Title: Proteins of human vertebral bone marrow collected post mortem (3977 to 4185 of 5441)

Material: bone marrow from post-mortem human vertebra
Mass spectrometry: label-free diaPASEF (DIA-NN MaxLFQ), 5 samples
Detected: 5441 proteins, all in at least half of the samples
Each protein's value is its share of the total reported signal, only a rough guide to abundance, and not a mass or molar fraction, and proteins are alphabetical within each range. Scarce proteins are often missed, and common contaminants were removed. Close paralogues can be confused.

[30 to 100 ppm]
ACSF2 (Medium-chain acyl-CoA ligase ACSF2, mitochondrial)
AKAP10 (A-kinase anchor protein 10, mitochondrial)
AKR1C2 (Aldo-keto reductase family 1 member C2)
ANKRD17/ANKHD1 (Ankyrin repeat domain-containing protein 17)
ANKRD22 (Ankyrin repeat domain-containing protein 22)
ARHGEF12 (Rho guanine nucleotide exchange factor 12)
ARID1B (AT-rich interactive domain-containing protein 1B)
ARL6 (ADP-ribosylation factor-like protein 6)
ARL6IP1 (ADP-ribosylation factor-like protein 6-interacting protein 1)
ATAD2B (ATPase family AAA domain-containing protein 2B)
ATPAF1 (ATP synthase mitochondrial F1 complex assembly factor 1)
BAX (Apoptosis regulator BAX)
BORCS8 (BLOC-1-related complex subunit 8)
BPHL (Serine hydrolase BPHL)
BST2 (Bone marrow stromal antigen 2)
BYSL (Bystin)
CC2D1B (Coiled-coil and C2 domain-containing protein 1B)
CCNB2 (G2/mitotic-specific cyclin-B2)
CD109 (CD109 antigen)
CD180 (CD180 antigen)
CDK7 (Cyclin-dependent kinase 7)
CEBPZ (CCAAT/enhancer-binding protein zeta)
CLUH (Clustered mitochondria protein homolog)
COLEC12 (Collectin-12)
CSNK1D (Casein kinase I isoform delta)
CST3 (Cystatin-C)
CSTF2T (Cleavage stimulation factor subunit 2 tau variant)
CTTN (Src substrate cortactin)
CZIB (CXXC motif containing zinc binding protein)
DAB2 (Disabled homolog 2)
DAG1 (Dystroglycan 1)
DAPK2 (Death-associated protein kinase 2)
DCUN1D5 (DCN1-like protein 5)
DEFA4 (Defensin alpha 4)
DHRS1 (Dehydrogenase/reductase SDR family member 1)
DHRS11 (Dehydrogenase/reductase SDR family member 11)
DHX34 (Probable ATP-dependent RNA helicase DHX34)
DIS3L2 (DIS3-like exonuclease 2)
DOK2 (Docking protein 2)
ERCC4 (DNA repair endonuclease XPF)
F12 (Coagulation factor XII)
FER (Tyrosine-protein kinase Fer)
FKBP10 (Peptidyl-prolyl cis-trans isomerase FKBP10)
FKBP1A (Peptidyl-prolyl cis-trans isomerase FKBP1A)
FTSJ3 (pre-rRNA 2'-O-ribose RNA methyltransferase FTSJ3)
GATB (Glutamyl-tRNA(Gln) amidotransferase subunit B, mitochondrial)
GORASP2 (Golgi reassembly-stacking protein 2)
H1-1 (Histone H1.1)
HAPLN1 (Hyaluronan and proteoglycan link protein 1)
HSH2D (Hematopoietic SH2 domain-containing protein)
INPP5B (Type II inositol 1,4,5-trisphosphate 5-phosphatase)
INTS13 (Integrator complex subunit 13)
INTS5 (Integrator complex subunit 5)
ISOC2 (Isochorismatase domain-containing protein 2)
JAK2 (Tyrosine-protein kinase JAK2)
KCMF1 (E3 ubiquitin-protein ligase KCMF1)
KIAA2013 (Uncharacterized protein KIAA2013)
KIF14 (Kinesin-like protein KIF14)
KIFBP (KIF-binding protein)
LSP1 (Lymphocyte-specific protein 1)
LZIC (Protein LZIC)
MED27 (Mediator of RNA polymerase II transcription subunit 27)
MICU1 (Calcium uptake protein 1, mitochondrial)
MIX23 (Protein MIX23)
MMAB (Corrinoid adenosyltransferase MMAB)
MME (Neprilysin)
MOB2 (MOB kinase activator 2)
MPEG1 (Macrophage-expressed gene 1 protein)
MRPL57 (Large ribosomal subunit protein mL63)
MRPS17 (Small ribosomal subunit protein uS17m)
MSLN (Mesothelin)
MT-ND1 (NADH-ubiquinone oxidoreductase chain 1)
MTMR14 (Phosphatidylinositol-3,5-bisphosphate 3-phosphatase MTMR14)
MTR (Methionine synthase)
NDC80 (Kinetochore protein NDC80 homolog)
NEDD4L (E3 ubiquitin-protein ligase NEDD4-like)
NHLRC2 (NHL repeat-containing protein 2)
NMRAL1 (NmrA-like family domain-containing protein 1)
NPLOC4 (Nuclear protein localization protein 4 homolog)
NUP43 (Nucleoporin Nup43)
NUP62 (Nuclear pore glycoprotein p62)
NXF1 (Nuclear RNA export factor 1)
ORC4 (Origin recognition complex subunit 4)
OSGEP (tRNA N6-adenosine threonylcarbamoyltransferase)
PARP2 (Poly [ADP-ribose] polymerase 2)
PBDC1 (Protein PBDC1)
PELP1 (Proline-, glutamic acid- and leucine-rich protein 1)
PEX19 (Peroxisomal biogenesis factor 19)
PGLYRP2 (N-acetylmuramoyl-L-alanine amidase)
PLA2G2A (Phospholipase A2, membrane associated)
PLIN3 (Perilipin-3)
POLR2L (DNA-directed RNA polymerases I, II, and III subunit RPABC5)
POLR3A (DNA-directed RNA polymerase III subunit RPC1)
PPP1R9B (Neurabin-2)
PPT1 (Palmitoyl-protein thioesterase 1)
PRF1 (Perforin-1)
PRKCB (Protein kinase C beta type)
PTK2 (Focal adhesion kinase 1)
PWWP2A (PWWP domain-containing protein 2A)
RAB8B (Ras-related protein Rab-8B)
RABGEF1 (Rab5 GDP/GTP exchange factor)
RASA3 (Ras GTPase-activating protein 3)
RBM15B (Putative RNA-binding protein 15B)
RFTN1 (Raftlin)
RMND1 (Required for meiotic nuclear division protein 1 homolog)
RNASE6 (Ribonuclease K6)
RPAP2 (Putative RNA polymerase II subunit B1 CTD phosphatase RPAP2)
RPS15 (Small ribosomal subunit protein uS19)
RRP8 (Ribosomal RNA-processing protein 8)
RRS1 (Ribosome biogenesis regulatory protein homolog)
RTN2 (Reticulon-2)
RUNDC1 (RUN domain-containing protein 1)
RUSF1 (RUS family member 1)
RXRA/RXRB (Retinoic acid receptor RXR-alpha)
S100B (Protein S100-B)
SDHC (Succinate dehydrogenase cytochrome b560 subunit, mitochondrial)
SF3B6 (Splicing factor 3B subunit 6)
SIPA1L1 (Signal-induced proliferation-associated 1-like protein 1)
SIRPB1 (Signal-regulatory protein beta-1)
SIRT2 (NAD-dependent protein deacetylase sirtuin-2)
SLC25A40 (Mitochondrial glutathione transporter SLC25A40)
SLC30A7 (Zinc transporter 7)
SLTM (SAFB-like transcription modulator)
SNTB2 (Beta-2-syntrophin)
SPCS1 (Signal peptidase complex subunit 1)
STK24 (Serine/threonine-protein kinase 24)
STK3 (Serine/threonine-protein kinase 3)
STX12 (Syntaxin-12)
SUGT1 (Protein SGT1 homolog)
TACO1 (Translational activator of cytochrome c oxidase 1)
TDRD7 (Tudor domain-containing protein 7)
TMBIM6 (Bax inhibitor 1)
TMT1B (Thiol S-methyltransferase TMT1B)
TPM2 (Tropomyosin beta chain)
TPST2 (Protein-tyrosine sulfotransferase 2)
TRIP11 (Thyroid receptor-interacting protein 11)
TRMT13 (tRNA:m(4)X modification enzyme TRM13 homolog)
TRMT1L (tRNA (guanine(27)-N(2))-dimethyltransferase)
UBE2C (Ubiquitin-conjugating enzyme E2 C)
UBL3 (Ubiquitin-like protein 3)
UBXN6 (UBX domain-containing protein 6)
UFC1 (Ubiquitin-fold modifier-conjugating enzyme 1)
URM1 (Ubiquitin-related modifier 1)
WDFY4 (WD repeat- and FYVE domain-containing protein 4)
WDR12 (Ribosome biogenesis protein WDR12)
WDR44 (WD repeat-containing protein 44)
WDR6 (tRNA (34-2'-O)-methyltransferase regulator WDR6)
ZFR (Zinc finger RNA-binding protein)
ZNF131 (Zinc finger protein 131)
ZNF318 (Zinc finger protein 318)
ZNF574 (Zinc finger protein 574)

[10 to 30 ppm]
AASS (Alpha-aminoadipic semialdehyde synthase, mitochondrial)
AATF (Protein AATF)
BNIP3L (BCL2/adenovirus E1B 19 kDa protein-interacting protein 3-like)
CARMIL1 (F-actin-uncapping protein LRRC16A)
CNPY4 (Protein canopy homolog 4)
CR1 (Complement receptor type 1)
CRYZL1 (Quinone oxidoreductase-like protein 1)
DAZAP1 (DAZ-associated protein 1)
DDX28 (Probable ATP-dependent RNA helicase DDX28)
DDX49 (Probable ATP-dependent RNA helicase DDX49)
DHX38 (Pre-mRNA-splicing factor ATP-dependent RNA helicase PRP16)
DMXL1 (DmX-like protein 1)
EMC8 (ER membrane protein complex subunit 8)
ENG (Endoglin)
EXOSC2 (Exosome complex component RRP4)
GIGYF2 (GRB10-interacting GYF protein 2)
GLIPR2 (Golgi-associated plant pathogenesis-related protein 1)
GOSR2 (Golgi SNAP receptor complex member 2)
IMPA2 (Inositol monophosphatase 2)
LAMB1 (Laminin subunit beta-1)
MAN2C1 (Alpha-mannosidase 2C1)
MTCH1 (Mitochondrial carrier homolog 1)
MTMR12 (Myotubularin-related protein 12)
MTO1 (5-taurinomethyluridine-[tRNA] synthase subunit MTO1, mitochondrial)
MYF6 (Myogenic factor 6)
MYH1 (Myosin-1)
MYO1B (Unconventional myosin-Ib)
NDUFB8 (NADH dehydrogenase [ubiquinone] 1 beta subcomplex subunit 8, mitochondrial)
NEMF (Ribosome quality control complex subunit NEMF)
PAPSS2 (Bifunctional 3'-phosphoadenosine 5'-phosphosulfate synthase 2)
POLR2C (DNA-directed RNA polymerase II subunit RPB3)
PPFIBP1 (Liprin-beta-1)
PPP4R3B (Serine/threonine-protein phosphatase 4 regulatory subunit 3B)
PPP6R2 (Serine/threonine-protein phosphatase 6 regulatory subunit 2)
PRTFDC1 (Phosphoribosyltransferase domain-containing protein 1)
PTPMT1 (Phosphatidylglycerophosphatase and protein-tyrosine phosphatase 1)
PUM3 (Pumilio homolog 3)
RAB5C (Ras-related protein Rab-5C)
REXO2 (Oligoribonuclease, mitochondrial)
RIOK3 (Serine/threonine-protein kinase RIO3)
RNMT (mRNA cap guanine-N(7) methyltransferase)
SLC17A5 (Sialin)
SLC1A4 (Neutral amino acid transporter A)
SLC43A3 (Equilibrative nucleobase transporter 1)
SMARCE1 (SWI/SNF-related matrix-associated actin-dependent regulator of chromatin subfamily E member 1)
SNW1 (SNW domain-containing protein 1)
TAOK1 (Serine/threonine-protein kinase TAO1)
TGOLN2 (Trans-Golgi network integral membrane protein 2)
TLE3/TLE4 (Transducin-like enhancer protein 3)
TMED3 (Transmembrane emp24 domain-containing protein 3)
TRA2A (Transformer-2 protein homolog alpha)
VEZT (Vezatin)
WDR11 (WD repeat-containing protein 11)
XRN2 (5'-3' exoribonuclease 2)
YOD1 (Ubiquitin thioesterase OTU1)
ZC3H7A (Zinc finger CCCH domain-containing protein 7A)
ZC3H7B (Zinc finger CCCH domain-containing protein 7B)
ZNHIT2 (Zinc finger HIT domain-containing protein 2)